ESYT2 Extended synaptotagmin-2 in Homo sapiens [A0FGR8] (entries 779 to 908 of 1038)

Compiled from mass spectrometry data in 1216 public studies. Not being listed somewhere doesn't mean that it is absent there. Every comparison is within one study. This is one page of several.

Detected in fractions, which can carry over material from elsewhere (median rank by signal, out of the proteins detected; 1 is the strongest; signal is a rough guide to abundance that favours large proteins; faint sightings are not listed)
- engineered vascular tissue, ECM-enriched extract (guanidine)  #1100 of 7800 (1 study)
- KE-37 cells, centrosomes  #740 of 3000 (1 study)
- iPSC-derived astrocytes, extracellular vesicles (Homo sapiens with JC polyomavirus)  #810 of 3600 (1 study)
- fibroblasts, nucleus  #1100 of 6600 (1 study)
- fibroblasts, nucleus (Homo sapiens with Murine respirovirus)  #1100 of 6600 (1 study)
- ARPE-19 cells, early endosomes  #690 of 2600 (1 study)
- rhabdomyosarcoma cells, membranes  #930 of 4500 (1 study)
- K562 cells, mitochondria  #800 of 3100 (1 study)
- AMO-1 cells, cell surface  #730 of 2600 (3 studies, 430 to 810)
- foreskin fibroblasts, cytoplasm  #1100 of 5900 (1 study)
- MDA-MB-231 cells, nucleus  #980 of 4600 (1 study)
- vascular smooth muscle cells, extracellular vesicles  #900 of 3900 (1 study)
- RPE1 cells, chromatin  #990 of 4600 (1 study)
- RS4;11 cells, cell surface  #770 of 2600 (1 study)
- engineered vascular tissue, soluble extract  #1300 of 8100 (1 study)
- SH-SY5Y cells, plasma membrane  #1100 of 4600 (1 study)
- SK-N-AS cells, plasma membrane  #1000 of 4400 (1 study)
- spinal cord, synaptoneurosomes  #1200 of 5500 (1 study)
- HEK293F cells, microsomes  #950 of 3500 (1 study)
- HEK293 cells, soluble fraction  #1100 of 4300 (1 study)
- K562 cells, NP-40-soluble fraction  #1200 of 5400 (1 study)
- retinal pigment epithelium, mitochondria-enriched fraction  #1100 of 4100 (1 study)
- liver, microsomes  #1100 of 3800 (1 study)
- IMR-5 cells, plasma membrane  #1200 of 4500 (1 study)
- NBL-S cells, plasma membrane  #1200 of 4800 (1 study)
- neuroblastoma xenograft, plasma membrane  #1200 of 4300 (1 study)
- Jurkat cells, extracellular vesicles  #1400 of 4600 (1 study)
- iPSC-derived cardiac fibroblast matrix, decellularized extracellular matrix  #1700 of 5700 (1 study)

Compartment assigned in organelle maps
- endoplasmic reticulum  MRC-5 cells, fibroblasts, HFFF2 cells, HEK293 cells, SGBS adipocytes

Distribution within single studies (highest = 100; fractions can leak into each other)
- HCC1569 cells 100, HCC70 cells 93, SK-BR-3 cells 82, HCC1937 cells 69, down to LCC2 cells 47
- BT-20 cells 100, HCC1143 cells 69, HCC1419 cells 63, MCF7 cells 62, down to CAL-51 cells 36
- hepatic stellate cells 100, Kupffer cells 88, liver sinusoidal endothelial cells 53, hepatocytes 40
- foreskin fibroblasts 100, embryoid bodies 35, induced pluripotent stem cells 25
- HT-29 cells 100, RKO cells 49, induced pluripotent stem cells 46
- foreskin fibroblasts 100, embryoid bodies 63, embryonic stem cells 54
- embryoid bodies 100, foreskin fibroblasts 83, embryonic stem cells 52
- TOM-1 cells cell surface 100, SEM cells cell surface 89, BEL-1 cells cell surface 75, KOPN-8 cells cell surface 64, down to EBV B lymphoblastoid cells cell surface 19
- MOLM-13 cells 100, KG-1a cells 93, NB4 cells 90, HL-60 cells 86, down to SD-1 cells 16
- TALL-104 cells 100, P30-OHKUBO cells 84, Kasumi-9 cells 77, COG-LL-394h cells 75, down to TANOUE cells 12
- TT cells 100, SU.86.86 cells 80, KYSE-270 cells 49, COR-L24 cells 35
- MKN cells 100, NUGC cells 30
- fractions of trophectoderm stem cells: nanovesicles 100, whole 32, extracellular vesicles 17
- Jurkat cells 100, CAL-33 cells 36, SK-N-AS cells 33, HEK293T cells 24
- HCT116 cells 100, RPE1 cells 99, HEK293T cells 90, U2OS cells 41
- SNU-387 cells 100, PLC/PRF/5 cells 54, HuH-6 cells 46, SNU-182 cells 43, down to Hep3B cells 18
- NCI-H1975 cells 100, Jurkat cells 100, MCF7 cells 64, K562 cells 61, down to NCI-H2030 cells 17
- HPAC cells 100, AsPC-1 cells 84, Panc 10.05 cells 58, PANC-1 cells 38, down to MIA PaCa-2 cells 27
- Jurkat cells 100, GAMG cells 40, MCF7 cells 31, A549 cells 30, down to U2OS cells 3
- SNU-387 cells 100, PLC/PRF/5 cells 55, Huh-6 cells 47, SNU-182 cells 43, down to Hep3B cells 19
- GIN31 cells membranes 100, astrocytes membranes 57, GIN8 cells membranes 57, GIN28 cells membranes 36
- KURAMOCHI cells 100, OVSAHO cells 80, CaOV3 cells 63, SK-OV-3 cells 48, down to A2780 cells 21
- NOMO-1 cells 100, MOLM-16 cells 58, K562 cells 50
- MDA-MB-231 cells 100, MCF10A cells 56, BT-549 cells 37
- fractions of HEK293T cells: REEP5-positive ER membrane vesicles 100, microsomes 14, whole 6
- fractions of HEK293T cells: SEC61b-positive ER membrane vesicles 100, microsomes 24, whole 9
- fractions of MDA-MB-231 cells: large extracellular vesicles 100, blebbisomes 85, motile vesicles 76, small extracellular vesicles 22

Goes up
- 6 Gy irradiation (48 h) vs untreated, in PBRM1 knockout cells, in human 1BR3-hTERT immortalized fibroblasts: 1.5x (n=2)
- 22Rv1 prostate cancer cells vs benign RWPE-1 cells, both in MEM, in human 22Rv1 prostate cancer cells vs human RWPE-1 benign prostate epithelial cells: 1.8x (n=3)
- dexamethasone (1 µM, 48 h) vs untreated, in human A549 lung adenocarcinoma cells: 1.7x (n=4)
- osteogenic induction for 14 days vs growth medium (day 0), mock control cells, in human ASC/TERT1 adipose-derived mesenchymal stem cells carrying an empty vector: 1.6x (n=3)
- ARDS vs healthy control, in sorted CD14++CD16- classical blood monocytes of adults: 2.4x (n=4)
- CHIR99021 plus IFN-gamma vs untreated, in concentrated conditioned medium of human bone marrow-derived multipotent stromal cells cultured in serum-free medium: quantified only in CHIR + IFN-gamma (n=4)
- 60 days of differentiation vs undifferentiated stem cells, in human neocortex-derived neuroepithelial stem cell cultures: 1.6x (n=3)
- 120 days of differentiation vs undifferentiated stem cells, in human neocortex-derived neuroepithelial stem cell cultures: 1.8x (n=2)
- embryoid bodies vs iPSCs, in embryoid bodies differentiated from human hi12 iPSCs vs human hi12 induced pluripotent stem cells: 1.4x (n=3)
- embryoid body differentiation vs undifferentiated stem cells, in embryoid bodies differentiated from human HS980 embryonic stem cells vs human HS980 embryonic stem cells: 1.9x (n=3)
- MRPS27 knockout vs wild type, in human HEK293 cells: 1.7x (n=4)
- MG132 vs DMSO in cysteine-free medium, in human HEK293T cells: 2.7x (n=4)
- MLN4924 vs DMSO in cysteine-free medium, in human HEK293T cells: 2x (n=4)
- miR-940 overexpression vs control pre-miR transfection, in human HT-1080 fibrosarcoma cells: 1.6x (n=4)
- serum starvation (0.01% FBS, 1 day) vs complete medium, in proliferative early-passage human IMR90 lung fibroblasts: 1.7x (n=3)
- induced hepatocytes vs iPSCs, both control, in induced hepatocytes differentiated from human iPSCs in culture vs human induced pluripotent stem cells: 1.9x (n=5)
- Ngn2-induced neurons (18 days) vs hiPSCs, in human hiPSC-derived Ngn2-induced neurons vs human hiPSCs: 2.3x (n=2)
- day 2 vs day 0 of neuronal differentiation, in H9 human embryonic stem cells differentiating into induced neurons by NGN2 induction: 1.4x (n=2)
- day 8 vs day 0 of neuronal differentiation, in H9 human embryonic stem cells differentiating into induced neurons by NGN2 induction: 1.3x (n=2)
- day 10 vs day 0 of neuronal differentiation, in H9 human embryonic stem cells differentiating into induced neurons by NGN2 induction: 1.3x (n=2)
- day 12 vs day 0 of neuronal differentiation, in H9 human embryonic stem cells differentiating into induced neurons by NGN2 induction: 1.4x (n=2)
- ATG12 knockout vs wild type, in human H9 embryonic stem cell-derived induced neurons at day 20 of differentiation: 1.3x (n=4)
- day 7 of neuronal induction vs undifferentiated iPSCs, in human iPSC-derived cells carrying doxycycline-inducible NGN2, cultured feeder-free: 1.6x (n=3)
- day 14 of neuronal induction vs undifferentiated iPSCs, in human iPSC-derived cells carrying doxycycline-inducible NGN2, cultured feeder-free: 1.7x (n=3)
- JC polyomavirus infection (day 14) vs mock infection, in small extracellular vesicles from the supernatant of human iPSC-derived astrocytes: 1.8x (n=4)
- JC polyomavirus infection (day 21) vs mock infection, in small extracellular vesicles from the supernatant of human iPSC-derived astrocytes: 1.9x (n=4)
- JC polyomavirus infection (day 28) vs mock infection, in small extracellular vesicles from the supernatant of human iPSC-derived astrocytes: 2.2x (n=4)
- iPSC-derived endothelial cells (day 21) vs undifferentiated iPSCs, in human iPSC-derived endothelial cells vs human induced pluripotent stem cells: 2x (n=3)
- day 17 of differentiation vs day 0, in human induced pluripotent stem cells differentiated into keratinocytes in culture: 4.8x (n=5)
- day 3 of neuronal differentiation vs undifferentiated iPSCs, in human KOLF2.1J iPSCs differentiated into neurons in culture: 1.5x (n=5)
- day 7 of neuronal differentiation vs undifferentiated iPSCs, in human KOLF2.1J iPSCs differentiated into neurons in culture: 2.3x (n=5)
- day 10 of neuronal differentiation vs undifferentiated iPSCs, in human KOLF2.1J iPSCs differentiated into neurons in culture: 1.7x (n=5)
- day 14 of neuronal differentiation vs undifferentiated iPSCs, in human KOLF2.1J iPSCs differentiated into neurons in culture: 1.6x (n=5); this study has 2 more such comparisons
- day 5 vs day 0 of doxycycline-induced NGN3 differentiation, in human NGN3-inducible iPSC-derived neurons (NGN3m line) differentiated in culture: 2.1x (n=3)
- day 5 vs day 3 of doxycycline-induced NGN3 differentiation, in human NGN3-inducible iPSC-derived neurons (NGN3m line) differentiated in culture: 2.4x (n=3)
- day 4 of differentiation vs day 0 iPSCs, in human Ff-I01 iPSCs differentiated into hepatocyte-like cells in 2D culture: 1.7x (n=2)
- day 7 of differentiation vs day 0 iPSCs, in human Ff-I01 iPSCs differentiated into hepatocyte-like cells in 2D culture: 2.2x (n=3)
- day 9 of differentiation vs day 0 iPSCs, in human Ff-I01 iPSCs differentiated into hepatocyte-like cells in 2D culture: 2x (n=3)
- day 11 of differentiation vs day 0 iPSCs, in human Ff-I01 iPSCs differentiated into hepatocyte-like cells in 2D culture: 2.6x (n=3); this study has 3 more such comparisons
- pitavastatin (24 h) vs DMSO, in BRAF-inhibitor resistant cells, in human K029A melanoma cells: 1.4x (n=3)
- chronic BRAF-inhibitor resistant vs parental, both DMSO-treated, in human K029A melanoma cells: 1.6x (n=3)
- differentiation day 4 (96 h) vs proliferating myoblasts (day -1), in immortalized human KM155C25 skeletal muscle satellite cells: 1.4x (n=3)
- day 15 of differentiation vs day 0, wild type, in human LUHMES cells differentiated towards neurons in culture: 3.2x (n=3)
- palbociclib (7 days) vs DMSO, in serum-containing medium, in human MDA-MB-231 breast cancer cells: 1.4x (n=2)
- MDA-MB-231 triple-negative breast cancer cells vs non-tumorigenic MCF-10A cells, in human MDA-MB-231 breast cancer cells vs human MCF-10A breast epithelial cells: 1.8x (n=9)
- radioresistant vs parental (radiosensitive), in human MDA-MB-231 triple-negative breast cancer cells: 1.8x (n=3)
- acinar cell carcinoma vs normal, in formalin-fixed paraffin-embedded pancreas tissue from people: 2.1x (n=9)
- pancreatoblastoma vs normal, in formalin-fixed paraffin-embedded pancreas tissue from people: 1.9x (n=9)
- pancreatic ductal adenocarcinoma vs normal, in formalin-fixed paraffin-embedded pancreas tissue from people: 4.5x (n=9)
- 500 nM brequinar (7 days) vs DMSO, in human PaTu-8902 pancreatic cancer cells: 1.6x (n=3)
- 5 uM brequinar (7 days) vs DMSO, in human PaTu-8902 pancreatic cancer cells: 1.7x (n=3)
- long-term zinc treatment vs untreated, in human PC-3 prostate cancer cells: 1.6x (n=3)
- PC3 prostate cancer cells vs benign RWPE-1 cells, both in MEM, in human PC3 prostate cancer cells vs human RWPE-1 benign prostate epithelial cells: 3x (n=3)
- doxycycline-induced EWSR1-FLI1 knockdown vs untreated, in human RD-ES Ewing sarcoma cells with doxycycline-inducible EWSR1-FLI1 shRNA: 1.6x (n=3)
- FLCN knockout vs FLCN wild-type, in human RPTEC/TERT1 renal proximal tubular epithelial cells: 1.5x (n=3)
- FT671 vs DMSO, undifferentiated, in human SH-SY5Y neuroblastoma cells: 1.7x (n=3)
- retinoic acid in 10% FBS for 6 days vs undifferentiated, in human SH-SY5Y neuroblastoma cells: 2.9x (n=3)
- retinoic acid then retinoic acid plus TPA in 10% FBS for 6 days vs undifferentiated, in human SH-SY5Y neuroblastoma cells: 1.9x (n=3)
- 2 days after wounding vs 1 day after wounding, in full-thickness skin biopsies from leg wounds of healthy older adults: 1.3x (n=14)
- MZ1-resistant vs parental, in human SUM159 breast cancer cells: 1.8x (n=4)
- hypoxia vs normoxia, both at pH 6.4, in human SW1222 colorectal cancer cells: 2x (n=3)
- oxaliplatin vs untreated, both with scramble siRNA, in human SW620 colorectal cancer cells: 4.6x (n=3)
- oxaliplatin vs untreated, both with OGT knockdown, in human SW620 colorectal cancer cells: 2.7x (n=3)
- SW620 vs SW480 cells, in human SW620 colorectal adenocarcinoma cells vs human SW480 colorectal adenocarcinoma cells: 1.6x (n=3)
- Semliki Forest virus infection vs mock, in human THP-1 cells: 1.7x (n=4)
- 40 nM bis-HTE-dd-cGAMP for 18 h vs untreated, in human THP-1 monocytic cells: 1.8x (n=4)
- MVA infection (12 h) vs mock-infected (12 h), in PMA-differentiated human THP-1 macrophages: 1.3x (n=2)
- 2% DMSO vs N2B27 medium without DMSO, in human naive pluripotent stem cells differentiated in 2D culture toward trophectoderm: 1.8x
- laminar vs oscillatory shear stress, in human umbilical vein endothelial cells (HUVEC) cultured under flow or static conditions: 1.5x (n=4)

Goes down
- EBV infection (2 days) vs uninfected, in primary B cells isolated from human peripheral blood and cultured: 1.4x (n=3)
- EBV infection (4 days) vs uninfected, in primary B cells isolated from human peripheral blood and cultured: 1.4x (n=3)
- 24 h after induction vs uninduced, both DMSO vehicle, in chromatin fraction of human BLaER1 cells: 1.7x (n=3)
- day 25 vs day 0 of differentiation, in human cerebral organoids derived from stem cells: 1.4x (n=4)
- day 43 vs day 0 of differentiation, in human cerebral organoids derived from stem cells: 1.4x (n=4)